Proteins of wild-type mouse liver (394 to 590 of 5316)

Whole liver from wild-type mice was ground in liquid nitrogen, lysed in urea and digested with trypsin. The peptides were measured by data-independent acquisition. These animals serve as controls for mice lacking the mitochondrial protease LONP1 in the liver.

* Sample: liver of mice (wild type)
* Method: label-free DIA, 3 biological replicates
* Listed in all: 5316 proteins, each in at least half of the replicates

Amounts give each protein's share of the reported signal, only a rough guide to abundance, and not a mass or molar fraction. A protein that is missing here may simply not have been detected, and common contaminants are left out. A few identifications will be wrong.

Succinate dehydrogenase cytochrome b560 subunit, mitochondrial (Sdhc) [Q9CZB0]: 0.054%; Dihydropyrimidine dehydrogenase [NADP(+)] (Dpyd) [Q8CHR6]: 0.054%; Aldehyde dehydrogenase X, mitochondrial (Aldh1b1) [Q9CZS1]: 0.054%; Mitochondrial peptide methionine sulfoxide reductase (Msra) [Q9D6Y7]: 0.053%; Acyl-coenzyme A thioesterase 1 (Acot1) [O55137]: 0.053%; Acyl-coenzyme A synthetase ACSM5, mitochondrial (Acsm5) [Q8BGA8]: 0.053%; Transketolase (Tkt) [P40142]: 0.053%; Cytochrome c oxidase subunit 7A2, mitochondrial (Cox7a2) [P48771]: 0.053%; Enoyl-CoA hydratase, mitochondrial (Echs1) [Q8BH95]: 0.053%; Phosphoglucomutase-1 (Pgm1) [Q9D0F9]: 0.053%; Ras-related protein Rab-7a (Rab7a) [P51150]: 0.053%.
Epidermal growth factor receptor (Egfr) [Q01279]: 0.053%; Hemopexin (Hpx) [Q91X72]: 0.053%; NADH dehydrogenase [ubiquinone] 1 beta subcomplex subunit 5, mitochondrial (Ndufb5) [Q9CQH3]: 0.053%; Phenazine biosynthesis-like domain-containing protein 2 (Pbld2) [Q9CXN7]: 0.053%; Glutathione S-transferase Mu 3 (Gstm3) [P19639]: 0.052%; Small ribosomal subunit protein eS27 (Rps27) [Q6ZWU9]: 0.052%; Retinol dehydrogenase 7 (Rdh7) [O88451]: 0.052%; Na(+)/H(+) exchange regulatory cofactor NHE-RF1 (Nherf1) [P70441]: 0.052%; Cytochrome c1, heme protein, mitochondrial (Cyc1) [Q9D0M3]: 0.052%; 1,4-alpha-glucan-branching enzyme (Gbe1) [Q9D6Y9]: 0.052%; Long-chain-fatty-acid--CoA ligase 5 (Acsl5) [Q8JZR0]: 0.052%.
Dihydrolipoyl dehydrogenase, mitochondrial (Dld) [O08749]: 0.052%; NADH dehydrogenase [ubiquinone] 1 beta subcomplex subunit 7 (Ndufb7) [Q9CR61]: 0.051%; NADH dehydrogenase [ubiquinone] iron-sulfur protein 8, mitochondrial (Ndufs8) [Q8K3J1]: 0.051%; NADH dehydrogenase [ubiquinone] 1 beta subcomplex subunit 4 (Ndufb4) [Q9CQC7]: 0.051%; ATP synthase F(0) complex subunit k, mitochondrial (Atp5mk) [Q78IK2]: 0.051%; Translocon-associated protein subunit alpha (Ssr1) [Q9CY50]: 0.051%; Sepiapterin reductase (Spr) [Q64105]: 0.05%; Glycerol kinase (Gk) [Q64516]: 0.05%; Mesencephalic astrocyte-derived neurotrophic factor (Manf) [Q9CXI5]: 0.05%; NADH dehydrogenase [ubiquinone] flavoprotein 2, mitochondrial (Ndufv2) [Q9D6J6]: 0.05%; Oligosaccharyltransferase complex subunit OSTC (Ostc) [Q78XF5]: 0.049%.
Kynurenine--oxoglutarate transaminase 3 (Kyat3) [Q71RI9]: 0.049%; Ubiquitin-conjugating enzyme E2 L3 (Ube2l3) [P68037]: 0.049%; Alpha-actinin-1 (Actn1) [Q7TPR4]: 0.049%; Vigilin (Hdlbp) [Q8VDJ3]: 0.049%; SEC14-like protein 4 (Sec14l4) [Q8R0F9]: 0.049%; Protein-L-isoaspartate O-methyltransferase domain-containing protein 1 (Pcmtd1) [P59913]: 0.048%; START domain-containing protein 10 (Stard10) [Q9JMD3]: 0.048%; Basigin (Bsg) [P18572]: 0.048%; Alpha-1-antitrypsin 1-4 (Serpina1d) [Q00897]: 0.048%; Elongin-B (Elob) [P62869]: 0.048%; Thiol S-methyltransferase TMT1B (Tmt1b) [Q9DD20]: 0.048%.
Asialoglycoprotein receptor 1 (Asgr1) [P34927]: 0.048%; Propionyl-CoA carboxylase alpha chain, mitochondrial (Pcca) [Q91ZA3]: 0.048%; Ethanolamine-phosphate cytidylyltransferase (Pcyt2) [Q922E4]: 0.048%; Nucleoside diphosphate kinase A (Nme1) [P15532]: 0.048%; Stress-induced-phosphoprotein 1 (Stip1) [Q60864]: 0.048%; L-xylulose reductase (Dcxr) [Q91X52]: 0.047%; Intermembrane lipid transfer protein VPS13A (Vps13a) [Q5H8C4]: 0.047%; Cytochrome P450 3A13 (Cyp3a13) [Q64464]: 0.047%; Large ribosomal subunit protein uL4 (Rpl4) [Q9D8E6]: 0.047%; Acyl-protein thioesterase 1 (Lypla1) [P97823]: 0.047%; Cytochrome P450 2A5 (Cyp2a5) [P20852]: 0.047%.
Alpha-aminoadipic semialdehyde synthase, mitochondrial (Aass) [Q99K67]: 0.047%; 5-hydroxyisourate hydrolase (Urah) [Q9CRB3]: 0.047%; Histidine ammonia-lyase (Hal) [P35492]: 0.047%; Proteasome subunit alpha type-6 (Psma6) [Q9QUM9]: 0.047%; NADH dehydrogenase [ubiquinone] flavoprotein 1, mitochondrial (Ndufv1) [Q91YT0]: 0.046%; Xanthine dehydrogenase/oxidase (Xdh) [Q00519]: 0.046%; Large ribosomal subunit protein eL14 (Rpl14) [Q9CR57]: 0.046%; ATP synthase peripheral stalk subunit F6, mitochondrial (Atp5pf) [P97450]: 0.046%; Murinoglobulin-1 (Mug1) [P28665]: 0.046%; Solute carrier family 2, facilitated glucose transporter member 2 (Slc2a2) [P14246]: 0.046%; Ras GTPase-activating-like protein IQGAP2 (Iqgap2) [Q3UQ44]: 0.046%.
Large ribosomal subunit protein uL30 (Rpl7) [P14148]: 0.046%; Myosin-9 (Myh9) [Q8VDD5]: 0.046%; Elongation factor 1-delta (Eef1d) [P57776]: 0.046%; Large ribosomal subunit protein uL22 (Rpl17) [Q9CPR4]: 0.046%; Delta-aminolevulinic acid dehydratase (Alad) [P10518]: 0.045%; 3-beta-hydroxysteroid-Delta(8),Delta(7)-isomerase (Ebp) [P70245]: 0.045%; Eukaryotic initiation factor 4A-I (Eif4a1) [P60843]: 0.045%; Hydroxymethylglutaryl-CoA lyase, mitochondrial (Hmgcl) [P38060]: 0.045%; GTP-binding nuclear protein Ran (Ran) [P62827]: 0.045%; NADP-dependent malic enzyme (Me1) [P06801]: 0.044%; Sulfotransferase 1 family member D1 (Sult1d1) [Q3UZZ6]: 0.044%.
Flavin-containing monooxygenase 1 (Fmo1) [P50285]: 0.044%; Superoxide dismutase [Mn], mitochondrial (Sod2) [P09671]: 0.044%; NADH dehydrogenase [ubiquinone] 1 alpha subcomplex subunit 8 (Ndufa8) [Q9DCJ5]: 0.044%; APOBEC1 complementation factor (A1cf) [Q5YD48]: 0.044%; 17-beta-hydroxysteroid dehydrogenase type 6 (Hsd17b6) [Q9R092]: 0.044%; Fibrinogen gamma chain (Fgg) [Q8VCM7]: 0.044%; Small ribosomal subunit protein uS12 (Rps23) [P62267]: 0.043%; Bifunctional coenzyme A synthase (Coasy) [Q9DBL7]: 0.043%; ATP synthase peripheral stalk subunit b, mitochondrial (Atp5pb) [Q9CQQ7]: 0.043%; Obg-like ATPase 1 (Ola1) [Q9CZ30]: 0.043%; T-complex protein 1 subunit delta (Cct4) [P80315]: 0.043%.
Eukaryotic translation initiation factor 3 subunit A (Eif3a) [P23116]: 0.043%; ADP-ribosylation factor 5 (Arf5) [P84084]: 0.043%; Hydroxyacylglutathione hydrolase, mitochondrial (Hagh) [Q99KB8]: 0.043%; Heat shock protein 75 kDa, mitochondrial (Trap1) [Q9CQN1]: 0.043%; Rab GDP dissociation inhibitor beta (Gdi2) [Q61598]: 0.043%; Propionyl-CoA carboxylase beta chain, mitochondrial (Pccb) [Q99MN9]: 0.043%; Proteasomal ubiquitin receptor ADRM1 (Adrm1) [Q9JKV1]: 0.043%; Large ribosomal subunit protein eL8 (Rpl7a) [P12970]: 0.043%; Glutathione S-transferase theta-3 (Gstt3) [Q99L20]: 0.043%; Pterin-4-alpha-carbinolamine dehydratase (Pcbd1) [P61458]: 0.043%; NADH-ubiquinone oxidoreductase 75 kDa subunit, mitochondrial (Ndufs1) [Q91VD9]: 0.043%.
14-3-3 protein gamma (Ywhag) [P61982]: 0.043%; Dipeptidyl peptidase 4 (Dpp4) [P28843]: 0.043%; Farnesyl pyrophosphate synthase (Fdps) [Q920E5]: 0.043%; Transmembrane protein 205 (Tmem205) [Q91XE8]: 0.042%; Vesicular integral-membrane protein VIP36 (Lman2) [Q9DBH5]: 0.042%; Succinate--CoA ligase [ADP-forming] subunit beta, mitochondrial (Sucla2) [Q9Z2I9]: 0.042%; DnaJ homolog subfamily C member 3 (Dnajc3) [Q91YW3]: 0.042%; Proteasome subunit alpha type-1 (Psma1) [Q9R1P4]: 0.042%; T-complex protein 1 subunit beta (Cct2) [P80314]: 0.042%; Small ribosomal subunit protein eS24 (Rps24) [P62849]: 0.042%; Pyridoxal phosphate homeostasis protein (Plpbp) [Q9Z2Y8]: 0.042%.
Small ribosomal subunit protein eS8 (Rps8) [P62242]: 0.042%; 6-phosphogluconolactonase (Pgls) [Q9CQ60]: 0.042%; Acyl-CoA desaturase 1 (Scd1) [P13516]: 0.042%; Isochorismatase domain-containing protein 2A (Isoc2a) [P85094]: 0.042%; 3-mercaptopyruvate sulfurtransferase (Mpst) [Q99J99]: 0.042%; 2-oxoisovalerate dehydrogenase subunit beta, mitochondrial (Bckdhb) [Q6P3A8]: 0.042%; Probable D-lactate dehydrogenase, mitochondrial (Ldhd) [Q7TNG8]: 0.042%; Pyruvate dehydrogenase E1 component subunit beta, mitochondrial (Pdhb) [Q9D051]: 0.042%; Aspartate dehydrogenase domain-containing protein (Aspdh) [Q9DCQ2]: 0.042%; Haloacid dehalogenase-like hydrolase domain-containing protein 3 (Hdhd3) [Q9CYW4]: 0.042%; Adenosine 5'-monophosphoramidase HINT1 (Hint1) [P70349]: 0.042%.
Heterogeneous nuclear ribonucleoprotein L (Hnrnpl) [Q8R081]: 0.041%; Pre-mRNA-processing factor 19 (Prpf19) [Q99KP6]: 0.041%; Serine/threonine-protein phosphatase with EF-hands 2 (Ppef2) [O35385]: 0.041%; Septin-7 (Septin7) [O55131]: 0.041%; Antithrombin-III (Serpinc1) [P32261]: 0.041%; Cytochrome c oxidase subunit 4 isoform 1, mitochondrial (Cox4i1) [P19783]: 0.041%; NADH dehydrogenase [ubiquinone] iron-sulfur protein 4, mitochondrial (Ndufs4) [Q9CXZ1]: 0.041%; Alpha-2-HS-glycoprotein (Ahsg) [P29699]: 0.041%; Hydroxysteroid dehydrogenase-like protein 2 (Hsdl2) [Q2TPA8]: 0.041%; (3R)-3-hydroxyacyl-CoA dehydrogenase (Hsd17b8) [P50171]: 0.041%; Cleavage stimulation factor subunit 2 (Cstf2) [Q8BIQ5]: 0.04%.
NADH dehydrogenase [ubiquinone] 1 alpha subcomplex subunit 9, mitochondrial (Ndufa9) [Q9DC69]: 0.04%; Elongation factor 1-beta (Eef1b) [O70251]: 0.04%; 26S proteasome regulatory subunit 6A (Psmc3) [O88685]: 0.04%; Small ribosomal subunit protein eS25 (Rps25) [P62852]: 0.04%; Large ribosomal subunit protein uL1 (Rpl10a) [P53026]: 0.04%; Hypoxia up-regulated protein 1 (Hyou1) [Q9JKR6]: 0.04%; Sterol-4-alpha-carboxylate 3-dehydrogenase, decarboxylating (Nsdhl) [Q9R1J0]: 0.04%; Serine/arginine-rich splicing factor 7 (Srsf7) [Q8BL97]: 0.04%; Calnexin (Canx) [P35564]: 0.039%; ADP-ribosylation factor 2 (Arf2) [Q8BSL7]: 0.039%; Acetyl-CoA carboxylase 1 (Acaca) [Q5SWU9]: 0.039%.
Alpha-tocopherol transfer protein (Ttpa) [Q8BWP5]: 0.039%; 3-ketoacyl-CoA thiolase B, peroxisomal (Acaa1b) [Q8VCH0]: 0.039%; Phosphatidylcholine transfer protein (Pctp) [P53808]: 0.039%; Alpha-methylacyl-CoA racemase (Amacr) [O09174]: 0.039%; Cytochrome P450 2C54 (Cyp2c54) [Q6XVG2]: 0.039%; Glycerol-3-phosphate dehydrogenase, mitochondrial (Gpd2) [Q64521]: 0.039%; Mitochondrial 2-oxoglutarate/malate carrier protein (Slc25a11) [Q9CR62]: 0.039%; Carboxymethylenebutenolidase homolog (Cmbl) [Q8R1G2]: 0.038%; Cytochrome P450 2C70 (Cyp2c70) [Q91W64]: 0.038%; Small ribosomal subunit protein eS12 (Rps12) [P63323]: 0.038%; 2-oxoglutarate dehydrogenase complex component E1 (Ogdh) [Q60597]: 0.038%.
26S proteasome regulatory subunit 6B (Psmc4) [P54775]: 0.038%; Mitochondrial dicarboxylate carrier (Slc25a10) [Q9QZD8]: 0.038%; Hydroxyacid-oxoacid transhydrogenase, mitochondrial (Adhfe1) [Q8R0N6]: 0.038%; Carbonic anhydrase 2 (Ca2) [P00920]: 0.038%; Apoptosis-inducing factor 1, mitochondrial (Aifm1) [Q9Z0X1]: 0.038%; Enoyl-CoA hydratase domain-containing protein 3, mitochondrial (Echdc3) [Q9D7J9]: 0.038%; Adenylyl cyclase-associated protein 1 (Cap1) [P40124]: 0.038%; Proline dehydrogenase 1, mitochondrial (Prodh) [Q9WU79]: 0.038%; Fibronectin (Fn1) [P11276]: 0.038%; Surfeit locus protein 4 (Surf4) [Q64310]: 0.038%; Kynurenine 3-monooxygenase (Kmo) [Q91WN4]: 0.037%.
Nucleophosmin (Npm1) [Q61937]: 0.037%; Sulfide:quinone oxidoreductase, mitochondrial (Sqor) [Q9R112]: 0.037%; Bile acid-CoA:amino acid N-acyltransferase (Baat) [Q91X34]: 0.037%; 6-phosphogluconate dehydrogenase, decarboxylating (Pgd) [Q9DCD0]: 0.037%; T-complex protein 1 subunit eta (Cct7) [P80313]: 0.037%; UDP-glucose 6-dehydrogenase (Ugdh) [O70475]: 0.037%; Selenocysteine lyase (Scly) [Q9JLI6]: 0.037%; Plastin-2 (Lcp1) [Q61233]: 0.037%; Aflatoxin B1 aldehyde reductase member 2 (Akr7a2) [Q8CG76]: 0.037%; Carbonyl reductase [NADPH] 1 (Cbr1) [P48758]: 0.037%; Heterogeneous nuclear ribonucleoprotein D0 (Hnrnpd) [Q60668]: 0.036%.
Liver carboxylesterase 1 (Ces1) [Q8VCC2]: 0.036%; rRNA 2'-O-methyltransferase fibrillarin (Fbl) [P35550]: 0.036%; Small COPII coat GTPase SAR1B (Sar1b) [Q9CQC9]: 0.036%; Small ribosomal subunit protein eS17 (Rps17) [P63276]: 0.036%; Isoleucine--tRNA ligase, mitochondrial (Iars2) [Q8BIJ6]: 0.036%; Tubulin alpha-1A chain (Tuba1a) [P68369]: 0.036%; Trans-1,2-dihydrobenzene-1,2-diol dehydrogenase (Dhdh) [Q9DBB8]: 0.036%; Small ribosomal subunit protein eS6 (Rps6) [P62754]: 0.036%; Protein transport protein Sec61 subunit alpha isoform 1 (Sec61a1) [P61620]: 0.036%; Acylcarnitine hydrolase (Ces2c) [Q91WG0]: 0.036%; Flavin reductase (NADPH) (Blvrb) [Q923D2]: 0.035%.
Proteasome subunit alpha type-5 (Psma5) [Q9Z2U1]: 0.035%; Methylcrotonoyl-CoA carboxylase beta chain, mitochondrial (Mccc2) [Q3ULD5]: 0.035%; NADH dehydrogenase [ubiquinone] 1 beta subcomplex subunit 8, mitochondrial (Ndufb8) [Q9D6J5]: 0.035%; Acetyl-coenzyme A synthetase, cytoplasmic (Acss2) [Q9QXG4]: 0.035%; Cytochrome P450 2J5 (Cyp2j5) [O54749]: 0.035%; AP-2 complex subunit alpha-1 (Ap2a1) [P17426]: 0.035%; Ubiquitin-like modifier-activating enzyme 1 (Uba1) [Q02053]: 0.035%; DnaJ homolog subfamily A member 3, mitochondrial (Dnaja3) [Q99M87]: 0.035%; Non-selective voltage-gated ion channel VDAC1 (Vdac1) [Q60932]: 0.035%; Vacuolar protein sorting-associated protein 4B (Vps4b) [P46467]: 0.035%.